**Mus musculus Erbb2, Receptor tyrosine-protein kinase erbB-2 [P70424]**

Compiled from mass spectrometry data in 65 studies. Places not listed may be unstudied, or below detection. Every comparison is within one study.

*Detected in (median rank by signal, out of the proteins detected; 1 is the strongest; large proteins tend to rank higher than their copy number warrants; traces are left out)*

colon epithelial cells [no. 2100 of 6800 (3 studies, 1500 to 2400)]
colon epithelium (Mus musculus with Citrobacter rodentium) [no. 2000 of 6300 (1 study)]
intestinal epithelial cells [no. 2600 of 7300 (1 study)]
C2C12 myotubes [no. 2400 of 5300 (2 studies, 2200 to 2500)]
pancreatic cancer cells [no. 3100 of 7100 (1 study)]
head [no. 2800 of 5800 (1 study)]
proximal colon [no. 2900 of 5900 (1 study)]
distal colon [no. 2900 of 6000 (1 study)]
ileum [no. 3000 of 6100 (1 study)]
paw skin [no. 3200 of 6900 (2 studies, 2700 to 3800)]
embryo head [no. 3400 of 7400 (1 study)]
glomeruli [no. 3900 of 9700 (1 study)]
cardiac outflow tract [no. 3300 of 6200 (1 study)]
glomerulus [no. 3500 of 7400 (2 studies, 3000 to 4100)]
E0771 cells [no. 3200 of 6000 (1 study)]
podocytes [no. 3600 of 7400 (1 study)]
small intestine epithelium [no. 2900 of 4900 (1 study)]
fibroblasts [no. 3800 of 7900 (1 study)]
anterior presomitic mesoderm [no. 3800 of 7500 (1 study)]
jejunum [no. 3900 of 7600 (2 studies, 2900 to 4900)]
mIMCD3 cells [no. 3300 of 5400 (1 study)]
NIH-3T3 cells [no. 3800 of 6800 (1 study)]
somites [no. 4100 of 7500 (1 study)]
posterior presomitic mesoderm [no. 4200 of 7400 (1 study)]
LM3 cells [no. 3700 of 5800 (1 study)]
kidney [no. 4300 of 7700 (6 studies, 2400 to 6600)]
embryonic fibroblasts [no. 4300 of 7700 (5 studies, 3500 to 4900)]
kidney glomerulus [no. 4700 of 8800 (1 study)]
lung adenocarcinoma cells [no. 3800 of 5500 (1 study)]
intestine [no. 4500 of 7800 (2 studies, 4200 to 4800)]
tenocytes [no. 4100 of 6200 (1 study)]
lung [no. 5000 of 9100 (3 studies, 2900 to 5200)]
small intestine [no. 4300 of 6900 (1 study)]
colon [no. 4800 of 8200 (4 studies, 2700 to 5700)]
ML-1 cells [no. 4500 of 7000 (1 study)]
hepatoma cells [no. 5100 of 8600 (1 study)]
Hepa 1-6 cells [no. 5200 of 7800 (1 study)]
ovary [no. 5400 of 7900 (1 study)]
brain [no. 7100 of 11000 (1 study)]

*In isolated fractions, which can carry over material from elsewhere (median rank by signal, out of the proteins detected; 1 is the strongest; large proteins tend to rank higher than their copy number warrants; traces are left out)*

pancreatic cancer cells, cell surface [no. 69 of 590 (1 study)]
embryonic stem cells, cell surface [no. 140 of 1000 (1 study)]
embryonic fibroblasts, cell surface [no. 110 of 570 (1 study)]
kidney, nuclear extract [no. 1600 of 7200 (1 study)]
lung, nuclear extract [no. 2100 of 7400 (1 study)]

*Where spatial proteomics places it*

plasma membrane [E14TG2a cells]

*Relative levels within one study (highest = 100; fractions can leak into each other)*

paw skin 100, sciatic nerve 21, dorsal root ganglion 13
fractions of 4T1 cells: motile vesicles 100, large extracellular vesicles 25, 2800 g pellet 16, small extracellular vesicles 14, down to blebbisomes 14

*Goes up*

Compound 27 Elovl1 inhibitor (7 days) vs vehicle — membrane fraction of bone marrow cells from INR leukemic mice co-cultured with bone marrow endothelial cells — 2-fold (n=3)
CYLD-deficient vs wild-type, day 4 of reprogramming — mouse embryonic fibroblasts and early iPSC colonies during reprogramming with Yamanaka factors — 1.5-fold (n=3)
tirapazamine-resistant subline (kept in 5 µM tirapazamine) vs parental line — mouse MH22a hepatoma cells — 1.4-fold (n=3)

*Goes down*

trametinib plus nintedanib (3 days) vs untreated — secreted proteins in concentrated culture supernatant of mouse 9091 pancreatic cancer cells — 1.6-fold (n=3)
14-week-old vs 4-week-old females — sciatic nerve of C57BL/6J mice — 1.5-fold (n=3)

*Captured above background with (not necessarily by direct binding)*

Anxa1-Cre APEX2 pull-down vs Cre-negative control, Lrrk2 G2019S vehicle — streptavidin pull-downs of APEX2-biotinylated proteins from the striatum of adult mice with Anxa1-Cre-targeted dopamine axons — quantified only in G2019S vehicle (n=3)
Anxa1-Cre APEX2 pull-down vs Cre-negative control, Lrrk2 G2019S vehicle — streptavidin pull-downs of APEX2-biotinylated proteins from the substantia nigra pars compacta of adult mice with Anxa1-Cre-targeted dopamine neurons — quantified only in G2019S vehicle (n=3)

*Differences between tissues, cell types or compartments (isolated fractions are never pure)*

MoVes vs small EVs — extracellular vesicles from mouse 4T1 breast cancer cells — 8-fold higher (n=3)
MoVes vs large EVs — extracellular vesicles from mouse 4T1 breast cancer cells — 3.5-fold higher (n=3)
cTECs vs mTECs — Mus musculus — 1.3-fold lower (n=3)
kidney vs liver, ZT4 — Mus musculus nuclear extract — quantified only in Kidney ZT4 (n=3)
kidney vs liver, ZT7 — Mus musculus nuclear extract — quantified only in Kidney ZT7 (n=3)
kidney vs liver, ZT10 — Mus musculus nuclear extract — quantified only in Kidney ZT10 (n=3)
lung vs liver, ZT7 — Mus musculus nuclear extract — quantified only in Lung ZT7 (n=3)
lung vs liver, ZT10 — Mus musculus nuclear extract — quantified only in Lung ZT10 (n=3)

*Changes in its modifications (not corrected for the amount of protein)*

S1103 phosphorylation (P70424): 4OHT induction of cRAF-ErT2 (2 h) vs non-induced, both with DMSO — Erk1-knockout, Erk2-null mouse embryonic stem cells expressing analogue-sensitive Erk2 Q103A and inducible cRAF-ErT2 — 1.7-fold higher (n=3)
S1103 phosphorylation (P70424): 1-NM-PP1 vs DMSO pretreatment, both with 4OHT induction — Erk1-knockout, Erk2-null mouse embryonic stem cells expressing analogue-sensitive Erk2 Q103A and inducible cRAF-ErT2 — 1.6-fold lower (n=3)
S1108 phosphorylation (P70424): 4OHT induction of cRAF-ErT2 (2 h) vs non-induced, both with DMSO — Erk1-knockout, Erk2-null mouse embryonic stem cells expressing analogue-sensitive Erk2 Q103A and inducible cRAF-ErT2 — 3.4-fold higher (n=3)
S1108 phosphorylation (P70424): 1-NM-PP1 vs DMSO pretreatment, both with 4OHT induction — Erk1-knockout, Erk2-null mouse embryonic stem cells expressing analogue-sensitive Erk2 Q103A and inducible cRAF-ErT2 — 2.7-fold lower (n=3)
T702 phosphorylation (P70424): HBSS starvation (1 h) vs fed DMEM, in ULK1-re-expressing cells — ULK1/ULK2 double knockout mouse embryonic fibroblasts — 4.5-fold lower (n=5)
Y878 phosphotyrosine (P70424): Fgfr2 lacking exon 18 vs full-length Fgfr2 — mouse NMuMG mammary epithelial cells stably expressing the indicated construct — 3.6-fold lower (n=3)